Mediator of RNA polymerase II transcription subunit 1 (MED1) in Drosophila melanogaster [Q9VP05]

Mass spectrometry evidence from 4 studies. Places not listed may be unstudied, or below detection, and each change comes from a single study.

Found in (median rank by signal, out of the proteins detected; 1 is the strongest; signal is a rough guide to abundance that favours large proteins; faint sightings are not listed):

- S2R+ cells: no. 2000 of 4200 (1 study)
- preblastoderm embryo extract: no. 1600 of 2500 (1 study)

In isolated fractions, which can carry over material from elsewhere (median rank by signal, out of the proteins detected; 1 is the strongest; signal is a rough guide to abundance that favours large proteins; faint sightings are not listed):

- embryo, nucleus: no. 890 of 3600 (1 study)

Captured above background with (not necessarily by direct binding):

- anti-protein A pull-downs from cryo-milled Drosophila melanogaster embryos; NTAP-Ph pull-down vs mock pull-down: 4-fold (n=3)